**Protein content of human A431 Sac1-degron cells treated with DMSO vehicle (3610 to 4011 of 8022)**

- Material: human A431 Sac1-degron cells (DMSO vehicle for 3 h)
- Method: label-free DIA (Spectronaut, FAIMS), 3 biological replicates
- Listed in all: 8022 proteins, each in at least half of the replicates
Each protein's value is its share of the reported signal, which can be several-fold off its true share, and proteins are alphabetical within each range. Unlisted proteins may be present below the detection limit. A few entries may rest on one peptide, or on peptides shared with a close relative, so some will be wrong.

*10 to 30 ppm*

| gene name | name |
| --- | --- |
| AASS | Alpha-aminoadipic semialdehyde synthase, mitochondrial |
| ABHD12 | Lysophosphatidylserine lipase ABHD12 |
| ACAD8 | Isobutyryl-CoA dehydrogenase, mitochondrial |
| ACP1 | Low molecular weight phosphotyrosine protein phosphatase |
| ACTL8 | Actin-like protein 8 |
| AFG1L | AFG1-like ATPase |
| AGO1 | Protein argonaute-1 |
| AGPAT2 | 1-acyl-sn-glycerol-3-phosphate acyltransferase beta |
| AHNAK2 | Protein AHNAK2 |
| AK6 | Adenylate kinase isoenzyme 6 |
| AKAP11 | A-kinase anchor protein 11 |
| AKR1A1 | Aldo-keto reductase family 1 member A1 |
| ALG2 | Alpha-1,3/1,6-mannosyltransferase ALG2 |
| AMOTL2 | Angiomotin-like protein 2 |
| ANKRD40 | Ankyrin repeat domain-containing protein 40 |
| AP3M1 | AP-3 complex subunit mu-1 |
| APOBEC3C | DNA dC->dU-editing enzyme APOBEC-3C |
| APPL1 | DCC-interacting protein 13-alpha |
| ARF5 | ADP-ribosylation factor 5 |
| ARHGAP39 | Rho GTPase-activating protein 39 |
| ARHGEF1 | Rho guanine nucleotide exchange factor 1 |
| ARHGEF2 | Rho guanine nucleotide exchange factor 2 |
| ARHGEF7 | Rho guanine nucleotide exchange factor 7 |
| ARIH1 | E3 ubiquitin-protein ligase ARIH1 |
| ARL2 | ADP-ribosylation factor-like protein 2 |
| ARPP19 | cAMP-regulated phosphoprotein 19 |
| ASCC1 | Activating signal cointegrator 1 complex subunit 1 |
| ATF7 | Cyclic AMP-dependent transcription factor ATF-7 |
| ATF7IP | Activating transcription factor 7-interacting protein 1 |
| ATN1 | Atrophin-1 |
| ATP5MF | ATP synthase F(0) complex subunit f, mitochondrial |
| ATPAF2 | ATP synthase mitochondrial F1 complex assembly factor 2 |
| ATXN7L3 | Ataxin-7-like protein 3 |
| AURKA | Aurora kinase A |
| BACC1 | BPTF-associated chromatin complex component 1 |
| BCAM | Basal cell adhesion molecule |
| BCAP29 | B-cell receptor-associated protein 29 |
| BCAR3 | Breast cancer anti-estrogen resistance protein 3 |
| BCL9L | B-cell CLL/lymphoma 9-like protein |
| BET1L | BET1-like protein |
| BRK1 | Protein BRICK1 |
| BRWD1 | Bromodomain and WD repeat-containing protein 1 |
| BSPRY | B box and SPRY domain-containing protein |
| BTD | Biotinidase |
| C11orf68 | UPF0696 protein C11orf68 |
| C19orf25 | UPF0449 protein C19orf25 |
| C3 | Complement C3 |
| C6orf132 | Uncharacterized protein C6orf132 |
| C9orf40 | Uncharacterized protein C9orf40 |
| CCDC22 | Coiled-coil domain-containing protein 22 |
| CCDC71L | Coiled-coil domain-containing protein 71L |
| CCNL1 | Cyclin-L1 |
| CD276 | CD276 antigen |
| CD58 | Lymphocyte function-associated antigen 3 |
| CD63 | CD63 antigen |
| CDC20 | Cell division cycle protein 20 homolog |
| CDCA7 | Cell division cycle-associated protein 7 |
| CDK5RAP2 | CDK5 regulatory subunit-associated protein 2 |
| CDYL | Chromodomain Y-like protein |
| CFAP91 | Cilia- and flagella-associated protein 91 |
| CHD7 | Chromodomain-helicase-DNA-binding protein 7 |
| CHMP2A | Charged multivesicular body protein 2a |
| CHMP4A | Charged multivesicular body protein 4a |
| CHPF | Chondroitin sulfate synthase 2 |
| CISD3 | CDGSH iron-sulfur domain-containing protein 3, mitochondrial |
| CIZ1 | Cip1-interacting zinc finger protein |
| CLEC4F | C-type lectin domain family 4 member F |
| CLIP1 | CAP-Gly domain-containing linker protein 1 |
| CLK3 | Dual specificity protein kinase CLK3 |
| CLMN | Calmin |
| CLN3 | Battenin |
| CLPTM1L | Lipid scramblase CLPTM1L |
| CMTR1 | Cap-specific mRNA (nucleoside-2'-O-)-methyltransferase 1 |
| COBLL1 | Cordon-bleu protein-like 1 |
| COG4 | Conserved oligomeric Golgi complex subunit 4 |
| COG5 | Conserved oligomeric Golgi complex subunit 5 |
| COMTD1 | Catechol O-methyltransferase domain-containing protein 1 |
| COX19 | Cytochrome c oxidase assembly protein COX19 |
| COX20 | Cytochrome c oxidase assembly protein COX20, mitochondrial |
| CREBBP | CREB-binding protein |
| CTDP1 | RNA polymerase II subunit A C-terminal domain phosphatase |
| CTPS2 | CTP synthase 2 |
| CYSTM1 | Cysteine-rich and transmembrane domain-containing protein 1 |
| DCAF5 | DDB1- and CUL4-associated factor 5 |
| DCK | Deoxycytidine kinase |
| DCUN1D5 | DCN1-like protein 5 |
| DENND4C | DENN domain-containing protein 4C |
| DGAT1 | Diacylglycerol O-acyltransferase 1 |
| DHX30 | ATP-dependent RNA helicase DHX30 |
| DHX35 | Probable ATP-dependent RNA helicase DHX35 |
| DNAJC11 | DnaJ homolog subfamily C member 11 |
| DPP7 | Dipeptidyl peptidase 2 |
| DRG2 | Developmentally-regulated GTP-binding protein 2 |
| DSC2 | Desmocollin-2 |
| DTL | Denticleless protein homolog |
| DYM | Dymeclin |
| DYRK1A | Dual specificity tyrosine-phosphorylation-regulated kinase 1A |
| ECD | Protein ecdysoneless homolog |
| EDEM3 | ER degradation-enhancing alpha-mannosidase-like protein 3 |
| ELF1 | ETS-related transcription factor Elf-1 |
| ELP1 | Elongator complex protein 1 |
| EML2 | Echinoderm microtubule-associated protein-like 2 |
| EP300 | Histone acetyltransferase p300 |
| EPB41 | Protein 4.1 |
| EPHA6 | Ephrin type-A receptor 6 |
| ERBB2 | Receptor tyrosine-protein kinase erbB-2 |
| ESS2 | Splicing factor ESS-2 homolog |
| EXOC7 | Exocyst complex component 7 |
| EXT2 | Exostosin-2 |
| FAM114A1 | Protein NOXP20 |
| FAM120C | Constitutive coactivator of PPAR-gamma-like protein 2 |
| FAM20C | Extracellular serine/threonine protein kinase FAM20C |
| FAM83G | Protein FAM83G |
| FANCI | Fanconi anemia group I protein |
| FAR1 | Fatty acyl-CoA reductase 1 |
| FAS | Tumor necrosis factor receptor superfamily member 6 |
| FAT2 | Protocadherin Fat 2 |
| FBXO11 | F-box only protein 11 |
| FCF1 | rRNA-processing protein FCF1 homolog |
| FGFBP1 | Fibroblast growth factor-binding protein 1 |
| FKBP11 | Peptidyl-prolyl cis-trans isomerase FKBP11 |
| FNDC3A | Fibronectin type-III domain-containing protein 3A |
| FNTA | Protein farnesyltransferase/geranylgeranyltransferase type-1 subunit alpha |
| FOXC2 | Forkhead box protein C2 |
| FSAF1 | 40S small subunit processome assembly factor 1 |
| FUNDC2 | FUN14 domain-containing protein 2 |
| FYTTD1 | UAP56-interacting factor |
| G6PC3 | Glucose-6-phosphatase 3 |
| GAPVD1 | GTPase-activating protein and VPS9 domain-containing protein 1 |
| GARIN1B | Golgi-associated RAB2 interactor protein 1B |
| GARIN5B | Golgi-associated RAB2 interactor protein 5B |
| GCC2 | GRIP and coiled-coil domain-containing protein 2 |
| GCFC2 | Intron Large complex component GCFC2 |
| GCLM | Glutamate--cysteine ligase regulatory subunit |
| GDAP2 | Ganglioside-induced differentiation-associated protein 2 |
| GINS3 | DNA replication complex GINS protein PSF3 |
| GIT1 | ARF GTPase-activating protein GIT1 |
| GOLGA1 | Golgin subfamily A member 1 |
| GPAT3 | Glycerol-3-phosphate acyltransferase 3 |
| GPHN | Gephyrin |
| GPX1 | Glutathione peroxidase 1 |
| GTF2H2 | General transcription factor IIH subunit 2 |
| GTPBP3 | 5-taurinomethyluridine-[tRNA] synthase subunit GTPB3, mitochondrial |
| GUK1 | Guanylate kinase |
| GUSB | Beta-glucuronidase |
| H3-3A | Histone H3.3 |
| H6PD | GDH/6PGL endoplasmic bifunctional protein |
| HDHD2 | Haloacid dehalogenase-like hydrolase domain-containing protein 2 |
| HEATR3 | HEAT repeat-containing protein 3 |
| HEBP2 | Heme-binding protein 2 |
| HINT3 | Adenosine 5'-monophosphoramidase HINT3 |
| HSBP1 | Heat shock factor-binding protein 1 |
| HSCB | Iron-sulfur cluster co-chaperone protein HscB |
| IFITM3 | Interferon-induced transmembrane protein 3 |
| IFT27 | Intraflagellar transport protein 27 homolog |
| INTS12 | Integrator complex subunit 12 |
| INTS6 | Integrator complex subunit 6 |
| IRF2BP1 | Interferon regulatory factor 2-binding protein 1 |
| IRGC | Interferon-inducible GTPase 5 |
| JMJD8 | JmjC domain-containing protein 8 |
| JPT1 | Jupiter microtubule associated homolog 1 |
| JUND | Transcription factor JunD |
| KCNN4 | Intermediate conductance calcium-activated potassium channel protein 4 |
| KCTD10 | BTB/POZ domain-containing adapter for CUL3-mediated RhoA degradation protein 3 |
| KIF14 | Kinesin-like protein KIF14 |
| KNSTRN | Small kinetochore-associated protein |
| KRT16 | Keratin, type I cytoskeletal 16 |
| KRT37 | Keratin, type I cuticular Ha7 |
| LACTB2 | Endoribonuclease LACTB2 |
| LAMA3 | Laminin subunit alpha-3 |
| LAMC1 | Laminin subunit gamma-1 |
| LDB1 | LIM domain-binding protein 1 |
| LIMS1 | LIM and senescent cell antigen-like-containing domain protein 1 |
| LRRC40 | Leucine-rich repeat-containing protein 40 |
| LSM5 | U6 snRNA-associated Sm-like protein LSm5 |
| LTV1 | Protein LTV1 homolog |
| LYRM2 | LYR motif-containing protein 2 |
| MAP1S | Microtubule-associated protein 1S |
| MAP2K3 | Dual specificity mitogen-activated protein kinase kinase 3 |
| MAPK3 | Mitogen-activated protein kinase 3 |
| MB21D2 | Nucleotidyltransferase MB21D2 |
| MBLAC2 | Acyl-coenzyme A thioesterase MBLAC2 |
| MED10 | Mediator of RNA polymerase II transcription subunit 10 |
| MED15 | Mediator of RNA polymerase II transcription subunit 15 |
| MED16 | Mediator of RNA polymerase II transcription subunit 16 |
| MED24 | Mediator of RNA polymerase II transcription subunit 24 |
| MED29 | Mediator of RNA polymerase II transcription subunit 29 |
| MED9 | Mediator of RNA polymerase II transcription subunit 9 |
| METTL16 | RNA N(6)-adenosine-methyltransferase METTL16 |
| METTL9 | Protein-L-histidine N-pros-methyltransferase |
| MICALL1 | MICAL-like protein 1 |
| MICOS13 | MICOS complex subunit MIC13 |
| MIOS | GATOR2 complex protein MIOS |
| MMP12 | Macrophage metalloelastase |
| MOB4 | MOB-like protein phocein |
| MPC2 | Mitochondrial pyruvate carrier 2 |
| MPG | DNA-3-methyladenine glycosylase |
| MPLKIP | M-phase-specific PLK1-interacting protein |
| MPZL1 | Myelin protein zero-like protein 1 |
| MRI1 | Methylthioribose-1-phosphate isomerase |
| MRM3 | rRNA methyltransferase 3, mitochondrial |
| MSRB2 | Methionine-R-sulfoxide reductase B2, mitochondrial |
| MT-CO3 | Cytochrome c oxidase subunit 3 |
| MT2A | Metallothionein-2 |
| MTFP1 | Mitochondrial fission process protein 1 |
| MTFR1 | Mitochondrial fission regulator 1 |
| MTO1 | 5-taurinomethyluridine-[tRNA] synthase subunit MTO1, mitochondrial |
| MTOR | Serine/threonine-protein kinase mTOR |
| MYO19 | Unconventional myosin-XIX |
| MYO1E | Unconventional myosin-Ie |
| NCOR2 | Nuclear receptor corepressor 2 |
| NDUFA12 | NADH dehydrogenase [ubiquinone] 1 alpha subcomplex subunit 12 |
| NDUFA3 | NADH dehydrogenase [ubiquinone] 1 alpha subcomplex subunit 3 |
| NDUFAF1 | Complex I intermediate-associated protein 30, mitochondrial |
| NDUFB1 | NADH dehydrogenase [ubiquinone] 1 beta subcomplex subunit 1 |
| NDUFB3 | NADH dehydrogenase [ubiquinone] 1 beta subcomplex subunit 3 |
| NDUFB7 | NADH dehydrogenase [ubiquinone] 1 beta subcomplex subunit 7 |
| NDUFS6 | NADH dehydrogenase [ubiquinone] iron-sulfur protein 6, mitochondrial |
| NDUFV3 | NADH dehydrogenase [ubiquinone] flavoprotein 3, mitochondrial |
| NEDD1 | Protein NEDD1 |
| NEDD4L | E3 ubiquitin-protein ligase NEDD4-like |
| NFKB1 | Nuclear factor NF-kappa-B p105 subunit |
| NFKBIB | NF-kappa-B inhibitor beta |
| NFU1 | NFU1 iron-sulfur cluster scaffold homolog, mitochondrial |
| NIT1 | Deaminated glutathione amidase |
| NOL12 | Nucleolar protein 12 |
| NOM1 | Nucleolar MIF4G domain-containing protein 1 |
| NOPCHAP1 | NOP protein chaperone 1 |
| NR2F2 | COUP transcription factor 2 |
| NRP1 | Neuropilin-1 |
| NSMCE4A | Non-structural maintenance of chromosomes element 4 homolog A |
| NT5C2 | Cytosolic purine 5'-nucleotidase |
| NUDT16L1 | Tudor-interacting repair regulator protein |
| NUF2 | Kinetochore protein Nuf2 |
| OAS3 | 2'-5'-oligoadenylate synthase 3 |
| ODF2L | Protein BCAP |
| OGFOD1 | Prolyl 3-hydroxylase OGFOD1 |
| ORMDL3 | ORM1-like protein 3 |
| OSBPL8 | Oxysterol-binding protein-related protein 8 |
| OSTF1 | Osteoclast-stimulating factor 1 |
| OVCA2 | Esterase OVCA2 |
| PAAT | ATPase PAAT |
| PARL | Presenilin-associated rhomboid-like protein, mitochondrial |
| PARP9 | Protein mono-ADP-ribosyltransferase PARP9 |
| PARVA | Alpha-parvin |
| PCF11 | Pre-mRNA cleavage complex 2 protein Pcf11 |
| PDE1A | Dual specificity calcium/calmodulin-dependent 3',5'-cyclic nucleotide phosphodiesterase 1A |
| PDE4B | 3',5'-cyclic-AMP phosphodiesterase 4B |
| PEX14 | Peroxisomal membrane protein PEX14 |
| PGM2 | Phosphopentomutase |
| PHC2 | Polyhomeotic-like protein 2 |
| PHF10 | PHD finger protein 10 |
| PHF3 | PHD finger protein 3 |
| PLBD1 | Phospholipase B-like 1 |
| PLEKHG3 | Pleckstrin homology domain-containing family G member 3 |
| PLPP2 | Phospholipid phosphatase 2 |
| PODXL | Podocalyxin |
| POLE | DNA polymerase epsilon catalytic subunit A |
| POLR2I | DNA-directed RNA polymerase II subunit RPB9 |
| POLR2J | DNA-directed RNA polymerase II subunit RPB11-a |
| POLR2L | DNA-directed RNA polymerases I, II, and III subunit RPABC5 |
| POLR3C | DNA-directed RNA polymerase III subunit RPC3 |
| POMP | Proteasome maturation protein |
| PPAT | Amidophosphoribosyltransferase |
| PPP1R14B | Protein phosphatase 1 regulatory subunit 14B |
| PPP2R2A | Serine/threonine-protein phosphatase 2A 55 kDa regulatory subunit B alpha isoform |
| PPP3CB | Serine/threonine-protein phosphatase 2B catalytic subunit beta isoform |
| PRKCE | Protein kinase C epsilon type |
| PRORP | Mitochondrial ribonuclease P catalytic subunit |
| PRR12 | Proline-rich protein 12 |
| PRXL2A | Peroxiredoxin-like 2A |
| PTCD1 | Pentatricopeptide repeat-containing protein 1, mitochondrial |
| PTPN23 | Tyrosine-protein phosphatase non-receptor type 23 |
| PTPRK | Receptor-type tyrosine-protein phosphatase kappa |
| PYGL | Glycogen phosphorylase, liver form |
| QPCTL | Glutaminyl-peptide cyclotransferase-like protein |
| QTRT1 | Queuine tRNA-ribosyltransferase catalytic subunit 1 |
| RAB12 | Ras-related protein Rab-12 |
| RAD51 | DNA repair protein RAD51 homolog 1 |
| RAI14 | Ankycorbin |
| RB1 | Retinoblastoma-associated protein |
| RBSN | Rabenosyn-5 |
| RCOR3 | REST corepressor 3 |
| RECQL4 | ATP-dependent DNA helicase Q4 |
| RELA | Transcription factor p65 |
| RIDA | 2-iminobutanoate/2-iminopropanoate deaminase |
| RMND5A | E3 ubiquitin-protein transferase RMND5A |
| RNASET2 | Ribonuclease T2 |
| RNF181 | E3 ubiquitin-protein ligase RNF181 |
| RNF4 | E3 ubiquitin-protein ligase RNF4 |
| RPE | Ribulose-phosphate 3-epimerase |
| RPL39/RPL39P5 | Large ribosomal subunit protein eL39 |
| RPS6KA1 | Ribosomal protein S6 kinase alpha-1 |
| RPS6KA3 | Ribosomal protein S6 kinase alpha-3 |
| RTKN | Rhotekin |
| S100A4 | Protein S100-A4 |
| SBF1 | Myotubularin-related protein 5 |
| SCAF1 | Splicing factor, arginine/serine-rich 19 |
| SCAMP2 | Secretory carrier-associated membrane protein 2 |
| SCFD2 | Sec1 family domain-containing protein 2 |
| SCO2 | Protein SCO2 homolog, mitochondrial |
| SDCBP | Syntenin-1 |
| SELENOT | Thioredoxin reductase-like selenoprotein T |
| SENP1 | Sentrin-specific protease 1 |
| SETD1A | Histone-lysine N-methyltransferase SETD1A |
| SETD2 | Histone-lysine N-methyltransferase SETD2 |
| SFT2D2 | Vesicle transport protein SFT2B |
| SH3KBP1 | SH3 domain-containing kinase-binding protein 1 |
| SKIC2 | Superkiller complex protein 2 |
| SLAIN2 | SLAIN motif-containing protein 2 |
| SLBP | Histone RNA hairpin-binding protein |
| SLC29A1 | Equilibrative nucleoside transporter 1 |
| SLC2A9 | Solute carrier family 2, facilitated glucose transporter member 9 |
| SLC38A2 | Sodium-coupled neutral amino acid symporter 2 |
| SLC39A10 | Zinc transporter ZIP10 |
| SLC44A1 | Choline transporter-like protein 1 |
| SLC9A1 | Sodium/hydrogen exchanger 1 |
| SLFN12L | Schlafen family member 12-like |
| SLIT1 | Slit homolog 1 protein |
| SLU7 | Pre-mRNA-splicing factor SLU7 |
| SMAD2 | Mothers against decapentaplegic homolog 2 |
| SMAD3 | Mothers against decapentaplegic homolog 3 |
| SNCG | Gamma-synuclein |
| SNIP1 | Smad nuclear-interacting protein 1 |
| SNX18 | Sorting nexin-18 |
| SNX4 | Sorting nexin-4 |
| SP1 | Transcription factor Sp1 |
| SPAG1 | Sperm-associated antigen 1 |
| SPPL2A | Signal peptide peptidase-like 2A |
| SPTY2D1 | Protein SPT2 homolog |
| STAM | Signal transducing adapter molecule 1 |
| STAT3 | Signal transducer and activator of transcription 3 |
| STEAP3 | Metalloreductase STEAP3 |
| STEEP1 | STING ER exit protein |
| STK11IP | Serine/threonine-protein kinase 11-interacting protein |
| STRADA | STE20-related kinase adapter protein alpha |
| STRIP1 | Striatin-interacting protein 1 |
| STX4 | Syntaxin-4 |
| SYNE2 | Nesprin-2 |
| TAF2 | Transcription initiation factor TFIID subunit 2 |
| TAF4 | Transcription initiation factor TFIID subunit 4 |
| TAF7 | Transcription initiation factor TFIID subunit 7 |
| TANC1 | Protein TANC1 |
| TBC1D15 | TBC1 domain family member 15 |
| TBC1D22A | TBC1 domain family member 22A |
| TCF20 | Transcription factor 20 |
| TFAP4 | Transcription factor AP-4 |
| TFCP2 | Alpha-globin transcription factor CP2 |
| TGFBI | Transforming growth factor-beta-induced protein ig-h3 |
| THAP12 | 52 kDa repressor of the inhibitor of the protein kinase |
| THBD | Thrombomodulin |
| THEM4 | Acyl-coenzyme A thioesterase THEM4 |
| THYN1 | Thymocyte nuclear protein 1 |
| TIGAR | Fructose-2,6-bisphosphatase TIGAR |
| TIMM23 | Mitochondrial import inner membrane translocase subunit Tim23 |
| TM9SF1 | Transmembrane 9 superfamily member 1 |
| TMEM181 | Transmembrane protein 181 |
| TMEM185A/TMEM185B | Transmembrane protein 185A |
| TMEM70 | Transmembrane protein 70, mitochondrial |
| TOM1 | Target of Myb1 membrane trafficking protein |
| TOR1A | Torsin-1A |
| TOR3A | Torsin-3A |
| TRAPPC5 | Trafficking protein particle complex subunit 5 |
| TRIM11 | E3 ubiquitin-protein ligase TRIM11 |
| TSEN34 | tRNA-splicing endonuclease subunit Sen34 |
| TSEN54 | tRNA-splicing endonuclease subunit Sen54 |
| TSNAX | Translin-associated protein X |
| TSR3 | 18S rRNA aminocarboxypropyltransferase |
| TTC17 | Tetratricopeptide repeat protein 17 |
| TTC19 | Tetratricopeptide repeat protein 19, mitochondrial |
| TTYH3 | Protein tweety homolog 3 |
| TUBGCP2 | Gamma-tubulin complex component 2 |
| TUBGCP3 | Gamma-tubulin complex component 3 |
| UBAP2 | Ubiquitin-associated protein 2 |
| UBE2C | Ubiquitin-conjugating enzyme E2 C |
| UBE2E2 | Ubiquitin-conjugating enzyme E2 E2 |
| UBE4B | Ubiquitin conjugation factor E4 B |
| UBFD1 | Ubiquitin domain-containing protein UBFD1 |
| UBXN4 | UBX domain-containing protein 4 |
| UGGT2 | UDP-glucose:glycoprotein glucosyltransferase 2 |
| UGT8 | 2-hydroxyacylsphingosine 1-beta-galactosyltransferase |
| UPF2 | Regulator of nonsense transcripts 2 |
| USP24 | Ubiquitin carboxyl-terminal hydrolase 24 |
| USP8 | Ubiquitin carboxyl-terminal hydrolase 8 |
| VAMP3 | Vesicle-associated membrane protein 3 |
| VMA21 | Vacuolar ATPase assembly integral membrane protein VMA21 |
| VPS16 | Vacuolar protein sorting-associated protein 16 homolog |
| VPS28 | Vacuolar protein sorting-associated protein 28 homolog |
| VPS29 | Vacuolar protein sorting-associated protein 29 |
| VPS4A | Vacuolar protein sorting-associated protein 4A |
| WASH3P/WASH2P | Putative WAS protein family homolog 3 |
| WASHC2C | WASH complex subunit 2C |
| YKT6 | Synaptobrevin homolog YKT6 |
| YTHDF1 | YTH domain-containing family protein 1 |
| ZC3H7B | Zinc finger CCCH domain-containing protein 7B |
| ZC3H8 | Zinc finger CCCH domain-containing protein 8 |
| ZFP91 | E3 ubiquitin-protein ligase ZFP91 |
| ZNF106 | Zinc finger protein 106 |
| ZNF318 | Zinc finger protein 318 |
| ZNF385A | Zinc finger protein 385A |
| ZNF592 | Zinc finger protein 592 |
| ZNF609 | Zinc finger protein 609 |